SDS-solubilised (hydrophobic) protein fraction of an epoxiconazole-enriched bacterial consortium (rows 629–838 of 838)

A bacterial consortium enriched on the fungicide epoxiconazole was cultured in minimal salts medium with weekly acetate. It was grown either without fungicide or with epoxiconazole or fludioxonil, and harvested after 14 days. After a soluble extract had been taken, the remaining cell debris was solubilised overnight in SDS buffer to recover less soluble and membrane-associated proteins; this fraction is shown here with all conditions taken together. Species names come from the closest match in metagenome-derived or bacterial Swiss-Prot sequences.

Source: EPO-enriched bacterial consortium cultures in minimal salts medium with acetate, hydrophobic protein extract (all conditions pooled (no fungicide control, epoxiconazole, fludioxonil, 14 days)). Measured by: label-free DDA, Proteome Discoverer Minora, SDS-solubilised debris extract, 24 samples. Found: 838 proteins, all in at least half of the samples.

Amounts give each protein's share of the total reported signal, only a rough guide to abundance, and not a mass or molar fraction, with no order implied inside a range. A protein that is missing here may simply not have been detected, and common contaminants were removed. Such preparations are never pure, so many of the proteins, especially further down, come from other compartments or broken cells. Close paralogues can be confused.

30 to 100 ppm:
Aconitate hydratase B (acnB) [P56418] from Helicobacter pylori
Adenylate kinase (adk) [Q47XA8] from Colwellia psychrerythraea: usual location: cytoplasm
Alanine--tRNA ligase (alaS) [Q1H3U9] from Methylobacillus flagellatus: usual location: cytoplasm
Acetylglutamate kinase (argB) [Q1GZ15] from Methylobacillus flagellatus: usual location: cytoplasm
ATP synthase subunit alpha (atpA) [B8J437] from Desulfovibrio desulfuricans: usual location: cell inner membrane
ATP synthase subunit alpha (atpA) [B8DRD0] from Nitratidesulfovibrio vulgaris: usual location: cell inner membrane
ATP synthase subunit alpha (atpA) [B2FHZ0] from Stenotrophomonas maltophilia: usual location: cell membrane
ATP synthase subunit alpha (atpA) [A4VS64] from Stutzerimonas stutzeri: usual location: cell inner membrane
ATP synthase subunit beta (atpD) [Q67TB7] from Symbiobacterium thermophilum: usual location: cell membrane
ATP synthase subunit beta (atpD) [A0LDA0] from Magnetococcus marinus: usual location: cell inner membrane
ATP synthase subunit beta (atpD) [Q6AQ10] from Desulfotalea psychrophila: usual location: cell inner membrane
ATP synthase subunit beta (atpD) [A2SC70] from Methylibium petroleiphilum: usual location: cell inner membrane
ATP synthase subunit beta (atpD) [P41168] from Acidithiobacillus ferridurans: usual location: cell inner membrane
ATP synthase gamma chain (atpG) [B9MBA2] from Acidovorax ebreus: usual location: cell inner membrane
Cbb3-type cytochrome c oxidase subunit CcoP (ccoP) [D3NRE7] from Azospirillum sp.: usual location: cell inner membrane
Chaperone protein ClpB (clpB) [Q83FI1] from Tropheryma whipplei: usual location: cytoplasm
ATP-dependent Clp protease ATP-binding subunit ClpX (clpX) [A7ILC7] from Xanthobacter autotrophicus
Sulfate adenylyltransferase subunit 2 (cysD) [A8EWR5] from Aliarcobacter butzleri
Chromosomal replication initiator protein DnaA (dnaA) [A4G154] from Herminiimonas arsenicoxydans: usual location: cytoplasm
Enoyl-[acyl-carrier-protein] reductase [NADH] (fabV) [Q1H0P3] from Methylobacillus flagellatus
Fructose-1,6-bisphosphatase class 1 (fbp) [B2U8C4] from Ralstonia pickettii: usual location: cytoplasm
Elongation factor G (fusA) [B9JDS6] from Rhizobium rhizogenes: usual location: cytoplasm
Elongation factor G (fusA) [C0RJK4] from Brucella melitensis: usual location: cytoplasm
Elongation factor G (fusA) [A8GMA0] from Rickettsia akari: usual location: cytoplasm
Elongation factor G 1 (fusA1) [Q0HNU0] from Shewanella sp.: usual location: cytoplasm
Aspartyl/glutamyl-tRNA(Asn/Gln) amidotransferase subunit B (gatB) [Q1GYD4] from Methylobacillus flagellatus
Phosphoglucosamine mutase (glmM) [Q1H384] from Methylobacillus flagellatus
Bifunctional protein GlmU (glmU) [A1TUE2] from Paracidovorax citrulli: usual location: cytoplasm
Glycerol kinase (glpK) [P44400] from Haemophilus influenzae
Glycerol kinase (glpK) [A0KIT3] from Aeromonas hydrophila
Chaperonin GroEL (groEL) [A9I685] from Bordetella petrii: usual location: cytoplasm
Chaperonin GroEL 2 (groEL2) [P35470] from Rhizobium meliloti: usual location: cytoplasm
Co-chaperonin GroES (groES) [A1VJZ9] from Polaromonas naphthalenivorans: usual location: cytoplasm
GMP synthase [glutamine-hydrolyzing] (guaA) [B1JDH6] from Pseudomonas putida
Glutamyl-tRNA reductase (hemA) [Q1GYE9] from Methylobacillus flagellatus
Dihydroxy-acid dehydratase (ilvD) [Q1H4H6] from Methylobacillus flagellatus
Cysteine desulfurase IscS (iscS) [Q47EN5] from Dechloromonas aromatica: usual location: cytoplasm
Catalase-peroxidase (katG) [A8IHK8] from Azorhizobium caulinodans
2-dehydro-3-deoxyphosphooctonate aldolase (kdsA) [A9BN40] from Delftia acidovorans: usual location: cytoplasm
Putative phosphoenolpyruvate synthase regulatory protein (Mfla_2204) [Q1GZ66] from Methylobacillus flagellatus
tRNA uridine 5-carboxymethylaminomethyl modification enzyme MnmG (mnmG) [A1W207] from Acidovorax sp.: usual location: cytoplasm
Nucleoside diphosphate kinase (ndk) [Q1H0U5] from Methylobacillus flagellatus: usual location: cytoplasm
NADH-quinone oxidoreductase subunit D (nuoD) [Q2YA24] from Nitrosospira multiformis: usual location: cell inner membrane
Isocitrate lyase (PA2634) [Q9I0K4] from Pseudomonas aeruginosa
Oligopeptidase A (prlC) [P44573] from Haemophilus influenzae
Protein RecA (recA) [B9JX56] from Allorhizobium ampelinum: usual location: cytoplasm
Transcription termination factor Rho (rho) [P52152] from Allochromatium vinosum
6,7-dimethyl-8-ribityllumazine synthase (ribH) [A8EVW3] from Aliarcobacter butzleri
Large ribosomal subunit protein bL12 (rplL) [Q2W2I0] from Paramagnetospirillum magneticum
Large ribosomal subunit protein bL12 (rplL) [A4VHM2] from Stutzerimonas stutzeri
Large ribosomal subunit protein bL17 (rplQ) [Q0VSH7] from Alcanivorax borkumensis
DNA-directed RNA polymerase subunit alpha (rpoA) [B8EIT5] from Methylocella silvestris
DNA-directed RNA polymerase subunit alpha (rpoA) [B4SLH5] from Stenotrophomonas maltophilia
DNA-directed RNA polymerase subunit alpha (rpoA) [A4YSL6] from Bradyrhizobium sp.
DNA-directed RNA polymerase subunit beta (rpoB) [Q8G069] from Brucella suis
Small ribosomal subunit protein uS8 (rpsH) [Q39KF3] from Burkholderia lata
Small ribosomal subunit protein uS13 (rpsM) [A2SLD4] from Methylibium petroleiphilum
Sulfate adenylyltransferase (sat) [Q3SEZ6] from Thiobacillus denitrificans
Serine--tRNA ligase (serS) [Q21TF1] from Albidiferax ferrireducens: usual location: cytoplasm
Succinate--CoA ligase [ADP-forming] subunit beta (sucC) [A4XV90] from Ectopseudomonas mendocina
Succinate--CoA ligase [ADP-forming] subunit alpha (sucD) [Q51567] from Pseudomonas aeruginosa
Elongation factor Tu (tuf) [Q03YI2] from Leuconostoc mesenteroides: usual location: cytoplasm
Elongation factor Tu (tuf) [B9MQH1] from Caldicellulosiruptor bescii: usual location: cytoplasm
Elongation factor Tu (tuf) [B8G1W4] from Desulfitobacterium hafniense: usual location: cytoplasm
Elongation factor Tu (tuf) [A5ELM9] from Bradyrhizobium sp.: usual location: cytoplasm
UvrABC system protein B (uvrB) [Q473K3] from Cupriavidus pinatubonensis: usual location: cytoplasm

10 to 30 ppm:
Acyl carrier protein (acpP) [A8EWF1] from Aliarcobacter butzleri: usual location: cytoplasm
Acetyl-coenzyme A synthetase (acsA) [A7HSR8] from Parvibaculum lavamentivorans
Acetyl-coenzyme A synthetase (acsA) [Q885K7] from Pseudomonas syringae
Adenosylhomocysteinase (ahcY) [Q6G584] from Bartonella henselae: usual location: cytoplasm
Argininosuccinate lyase (argH) [Q1GXA9] from Methylobacillus flagellatus: usual location: cytoplasm
ATP synthase subunit alpha (atpA) [Q48AW2] from Colwellia psychrerythraea: usual location: cell inner membrane
ATP synthase subunit alpha (atpA) [A6L8N5] from Parabacteroides distasonis: usual location: cell inner membrane
ATP synthase subunit beta (atpD) [Q2J3I4] from Rhodopseudomonas palustris: usual location: cell inner membrane
ATP synthase subunit beta (atpD) [B1W0A3] from Streptomyces griseus: usual location: cell membrane
ATP synthase subunit beta (atpD) [Q1QSD0] from Chromohalobacter salexigens: usual location: cell inner membrane
ATP synthase subunit beta (atpD) [A4VS62] from Stutzerimonas stutzeri: usual location: cell inner membrane
ATP synthase subunit beta (atpD) [P13357] from Cellulophaga lytica: usual location: cell membrane
ATP synthase subunit beta (atpD) [Q02DF4] from Pseudomonas aeruginosa: usual location: cell inner membrane
ATP synthase subunit beta (atpD) [A0LLF8] from Syntrophobacter fumaroxidans: usual location: cell inner membrane
ATP synthase subunit beta (atpD) [B8DRD2] from Nitratidesulfovibrio vulgaris: usual location: cell inner membrane
Carbamoyl phosphate synthase large chain (carB) [Q9JXW8] from Neisseria meningitidis
Carbamoyl phosphate synthase large chain (carB) [P14846] from Salmonella typhimurium
Chaperone protein ClpB (clpB) [Q88Q71] from Pseudomonas putida: usual location: cytoplasm
Chaperone protein ClpB (clpB) [Q7N788] from Photorhabdus laumondii: usual location: cytoplasm
ATP-dependent Clp protease ATP-binding subunit ClpX (clpX) [B8FA63] from Desulfatibacillum aliphaticivorans
dCTP deaminase (dcd) [Q7NS72] from Chromobacterium violaceum
dCTP deaminase (dcd) [Q2Y7L1] from Nitrosospira multiformis
Chaperone protein DnaK (dnaK) [Q2KWA2] from Bordetella avium
Chaperone protein DnaK (dnaK) [Q6AMQ3] from Desulfotalea psychrophila
Chaperone protein DnaK (dnaK) [A4G8D2] from Herminiimonas arsenicoxydans
Chaperone protein DnaK (dnaK) [Q7MA35] from Wolinella succinogenes
Chaperone protein DnaK (dnaK) [A1BET8] from Chlorobium phaeobacteroides
Chaperone protein DnaK (dnaK) [Q02ZQ7] from Lactococcus lactis
Chaperone protein DnaK (dnaK) [Q30Q10] from Sulfurimonas denitrificans
Chaperone protein DnaK (dnaK) [Q21CI2] from Rhodopseudomonas palustris
Probable 5-dehydro-4-deoxyglucarate dehydratase (Dtpsy_1793) [B9MJB2] from Acidovorax ebreus
Enolase (eno) [B2UY16] from Clostridium botulinum: usual location: cytoplasm and secreted
Enolase (eno) [A1KUB6] from Neisseria meningitidis: usual location: cytoplasm and secreted
Electron transfer flavoprotein subunit beta (etfB) [Q9HZP6] from Pseudomonas aeruginosa
Ribosome-recycling factor (frr) [A1TN72] from Paracidovorax citrulli: usual location: cytoplasm
Elongation factor G (fusA) [A4SUV8] from Polynucleobacter asymbioticus: usual location: cytoplasm
Elongation factor G 1 (fusA1) [Q1LI29] from Cupriavidus metallidurans: usual location: cytoplasm
Phosphoglucosamine mutase (glmM) [Q9ABV3] from Caulobacter vibrioides
Serine hydroxymethyltransferase (glyA) [Q1MIU5] from Rhizobium johnstonii: usual location: cytoplasm
Serine hydroxymethyltransferase (glyA) [A3D7D0] from Shewanella baltica: usual location: cytoplasm
Serine hydroxymethyltransferase (glyA) [Q0ABQ9] from Alkalilimnicola ehrlichii: usual location: cytoplasm
Serine hydroxymethyltransferase (glyA) [Q47IH1] from Dechloromonas aromatica: usual location: cytoplasm
Serine hydroxymethyltransferase 1 (glyA1) [Q8UG75] from Agrobacterium fabrum: usual location: cytoplasm
Chaperonin GroEL (groEL) [Q8RIT7] from Xanthomonas campestris: usual location: cytoplasm
Chaperonin GroEL (groEL) [A1WZJ2] from Halorhodospira halophila: usual location: cytoplasm
Chaperonin GroEL (groEL) [A7HQQ0] from Parvibaculum lavamentivorans: usual location: cytoplasm
Chaperonin GroEL (groEL) [B2RKS6] from Porphyromonas gingivalis: usual location: cytoplasm
Chaperonin GroEL (groEL) [Q2WAW8] from Paramagnetospirillum magneticum: usual location: cytoplasm
Chaperonin GroEL (groEL) [Q31IT1] from Hydrogenovibrio crunogenus: usual location: cytoplasm
Chaperonin GroEL (groEL) [Q5QVT4] from Idiomarina loihiensis: usual location: cytoplasm
Chaperonin GroEL 2 (groEL2) [Q39J12] from Burkholderia lata: usual location: cytoplasm
Chaperonin GroEL 2 (groEL2) [A1T352] from Mycolicibacterium vanbaalenii: usual location: secreted and capsule
RNA-binding protein Hfq (hfq) [C1DLQ2] from Azotobacter vinelandii
RNA-binding protein Hfq (hfq) [Q0BT31] from Granulibacter bethesdensis
1-(5-phosphoribosyl)-5-[(5-phosphoribosylamino)methylideneamino] imidazole-4-carboxamide isomerase (hisA) [A9BX71] from Delftia acidovorans: usual location: cytoplasm
1-(5-phosphoribosyl)-5-[(5-phosphoribosylamino)methylideneamino] imidazole-4-carboxamide isomerase (hisA) [Q1H4R3] from Methylobacillus flagellatus: usual location: cytoplasm
Chaperone protein HtpG (htpG) [Q5WJE6] from Shouchella clausii: usual location: cytoplasm
Ketol-acid reductoisomerase (NADP(+)) (ilvC) [Q30T61] from Sulfurimonas denitrificans
Ketol-acid reductoisomerase (NADP(+)) (ilvC) [A8I679] from Azorhizobium caulinodans
Ketol-acid reductoisomerase (NADP(+)) (ilvC) [A4VPI6] from Stutzerimonas stutzeri
Elongation factor 4 (lepA) [A1WMW4] from Verminephrobacter eiseniae: usual location: cell inner membrane
2-isopropylmalate synthase (leuA) [Q605K7] from Methylococcus capsulatus: usual location: cytoplasm
LexA repressor (lexA) [B9MI78] from Acidovorax ebreus
Malate dehydrogenase (mdh) [Q13DR6] from Rhodopseudomonas palustris
Malate dehydrogenase (mdh) [B9MBP0] from Acidovorax ebreus
S-adenosylmethionine synthase (metK) [Q1H4X2] from Methylobacillus flagellatus: usual location: cytoplasm
S-adenosylmethionine synthase (metK) [Q2GBP1] from Novosphingobium aromaticivorans: usual location: cytoplasm
Periplasmic nitrate reductase (napA) [Q21AR4] from Rhodopseudomonas palustris: usual location: periplasm
Azurin iso-2 (P12335) from Methylomonas sp.: usual location: periplasm
Acetoacetyl-CoA reductase (phaB) [P14697] from Cupriavidus necator: usual location: cytoplasm
Polyribonucleotide nucleotidyltransferase (pnp) [A6VCJ6] from Pseudomonas paraeruginosa: usual location: cytoplasm
Aspartate carbamoyltransferase catalytic subunit (pyrB) [A1VSL4] from Polaromonas naphthalenivorans
Dihydroorotate dehydrogenase (quinone) (pyrD) [Q1H411] from Methylobacillus flagellatus: usual location: cell membrane
Uridylate kinase (pyrH) [A6SZP9] from Janthinobacterium sp.: usual location: cytoplasm
Large ribosomal subunit protein uL1 (rplA) [Q21SF4] from Albidiferax ferrireducens
Large ribosomal subunit protein uL1 (rplA) [A1WCN2] from Acidovorax sp.
Large ribosomal subunit protein uL1 (rplA) [A4XZA0] from Ectopseudomonas mendocina
Large ribosomal subunit protein uL3 (rplC) [A1WHC5] from Verminephrobacter eiseniae
Large ribosomal subunit protein bL9 (rplI) [Q1H1P0] from Methylobacillus flagellatus
Large ribosomal subunit protein bL12 (rplL) [A6KYK4] from Phocaeicola vulgatus
Large ribosomal subunit protein uL14 (rplN) [Q0K629] from Cupriavidus necator
Large ribosomal subunit protein uL16 (rplP) [B1YRD7] from Burkholderia ambifaria
Large ribosomal subunit protein uL22 (rplV) [C5CP48] from Variovorax paradoxus
DNA-directed RNA polymerase subunit beta (rpoB) [Q5WZL9] from Legionella pneumophila
DNA-directed RNA polymerase subunit beta (rpoB) [Q6MJ09] from Bdellovibrio bacteriovorus
DNA-directed RNA polymerase subunit beta (rpoB) [C0MEE3] from Streptococcus equi
DNA-directed RNA polymerase subunit beta (rpoB) [A5CW25] from Vesicomyosocius okutanii
DNA-directed RNA polymerase subunit beta' (rpoC) [A6Q6I3] from Sulfurovum sp.
DNA-directed RNA polymerase subunit beta' (rpoC) [A6UZI2] from Pseudomonas paraeruginosa
DNA-directed RNA polymerase subunit beta' (rpoC) [Q7NQE7] from Chromobacterium violaceum
DNA-directed RNA polymerase subunit beta' (rpoC) [A1JII1] from Yersinia enterocolitica
DNA-directed RNA polymerase subunit beta' (rpoC) [A1REA8] from Shewanella sp.
Small ribosomal subunit protein uS4 (rpsD) [A3DJK0] from Acetivibrio thermocellus
Small ribosomal subunit protein uS4 (rpsD) [A1BA23] from Paracoccus denitrificans
Small ribosomal subunit protein uS5 (rpsE) [Q2YAY0] from Nitrosospira multiformis
Small ribosomal subunit protein uS5 (rpsE) [B9MBV4] from Acidovorax ebreus
Small ribosomal subunit protein uS7 (rpsG) [Q3BWY8] from Xanthomonas euvesicatoria
Small ribosomal subunit protein bS20 (rpsT) [B9MCT1] from Acidovorax ebreus
Small ribosomal subunit protein bS21 (rpsU) [Q1GYU5] from Methylobacillus flagellatus
Protein translocase subunit SecA (secA) [Q3A245] from Syntrophotalea carbinolica: usual location: cell inner membrane and cytoplasm
Phosphoserine aminotransferase (serC) [A1TSA3] from Paracidovorax citrulli: usual location: cytoplasm
EPTC-inducible aldehyde dehydrogenase (thcA) [P46369] from Rhodococcus erythropolis
Phosphomethylpyrimidine synthase (thiC) [A1WBZ7] from Acidovorax sp.
Threonine synthase (thrC) [P37145] from Methylobacillus glycogenes
Elongation factor Tu (tuf) [Q04FQ4] from Oenococcus oeni: usual location: cytoplasm
Elongation factor Tu (tuf) [Q2G8Y2] from Novosphingobium aromaticivorans: usual location: cytoplasm
Elongation factor Tu (tuf) [A8Z5T8] from Karelsulcia muelleri: usual location: cytoplasm
Elongation factor Tu (tuf1) [Q0ABH7] from Alkalilimnicola ehrlichii: usual location: cytoplasm
Elongation factor Tu 2 (tuf2) [Q3IJV1] from Pseudoalteromonas translucida: usual location: cytoplasm
Elongation factor Tu (tufA) [Q99QM0] from Caulobacter vibrioides: usual location: cytoplasm
Elongation factor Tu-A (tufA) [Q9KV37] from Vibrio cholerae: usual location: cytoplasm
Probable protein kinase UbiB (ubiB) [Q7NZD1] from Chromobacterium violaceum: usual location: cell inner membrane
UvrABC system protein A (uvrA) [Q08518] from Vitreoscilla stercoraria: usual location: cytoplasm
UvrABC system protein A (uvrA) [Q9ZLD6] from Helicobacter pylori: usual location: cytoplasm

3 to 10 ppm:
ATP synthase subunit alpha (atpA) [A0LLG0] from Syntrophobacter fumaroxidans: usual location: cell inner membrane
ATP synthase subunit alpha (atpA) [C1F0N0] from Bacillus cereus: usual location: cell membrane
ATP synthase subunit alpha (atpA) [Q3BP13] from Xanthomonas euvesicatoria: usual location: cell inner membrane
ATP synthase subunit beta (atpD) [B2FHY8] from Stenotrophomonas maltophilia: usual location: cell membrane
ATP synthase gamma chain (atpG) [B1XSD3] from Polynucleobacter necessarius: usual location: cell inner membrane
ATP synthase gamma chain (atpG) [Q5F4Z1] from Neisseria gonorrhoeae: usual location: cell inner membrane
ATP-dependent Clp protease ATP-binding subunit ClpX (clpX) [Q7VP79] from Haemophilus ducreyi
Enolase (eno) [Q2W698] from Paramagnetospirillum magneticum: usual location: cytoplasm and secreted
Enolase (eno) [C0RJA3] from Brucella melitensis: usual location: cytoplasm and secreted
Elongation factor G (fusA) [Q82T70] from Nitrosomonas europaea: usual location: cytoplasm
Malate synthase G (glcB) [Q7WR61] from Bordetella bronchiseptica: usual location: cytoplasm
Serine hydroxymethyltransferase 1 (glyA1) [Q39A26] from Burkholderia lata: usual location: cytoplasm
Chaperonin GroEL (groEL) [Q2NW94] from Sodalis glossinidius: usual location: cytoplasm
Chaperonin GroEL (groEL) [B5ZRD6] from Rhizobium leguminosarum: usual location: cytoplasm
Chaperonin GroEL (groEL) [A5G9I2] from Geotalea uraniireducens: usual location: cytoplasm
Chaperonin GroEL (groEL) [A6H125] from Flavobacterium psychrophilum: usual location: cytoplasm
Co-chaperonin GroES (groES) [C5CPP9] from Variovorax paradoxus: usual location: cytoplasm
3-isopropylmalate dehydratase small subunit (leuD) [A1TLH5] from Paracidovorax citrulli
5-methyltetrahydropteroyltriglutamate--homocysteine methyltransferase (metE) [Q1CNC1] from Yersinia pestis
NADH-quinone oxidoreductase subunit D (nuoD) [Q1MIL2] from Rhizobium johnstonii: usual location: cell inner membrane
Polyribonucleotide nucleotidyltransferase (pnp) [A6VU33] from Marinomonas sp.: usual location: cytoplasm
Large ribosomal subunit protein bL19 (rplS) [A6WXG3] from Brucella anthropi
DNA-directed RNA polymerase subunit beta (rpoB) [B9KFG7] from Campylobacter lari
DNA-directed RNA polymerase subunit beta (rpoB) [Q30TP7] from Sulfurimonas denitrificans
Elongation factor Tu 2 (tuf2) [Q2RQU6] from Rhodospirillum rubrum: usual location: cytoplasm

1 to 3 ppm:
ATP-dependent zinc metalloprotease FtsH (ftsH) [Q1LLA9] from Cupriavidus metallidurans: usual location: cell inner membrane
Elongation factor G (fusA) [Q47JA6] from Dechloromonas aromatica: usual location: cytoplasm
Adenylosuccinate synthetase (purA) [Q4URT6] from Xanthomonas campestris: usual location: cytoplasm
Elongation factor Tu (tuf) [B6JET1] from Afipia carboxidovorans: usual location: cytoplasm

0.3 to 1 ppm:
ATP synthase subunit beta (atpD) [Q2RZV3]: usual location: cell inner membrane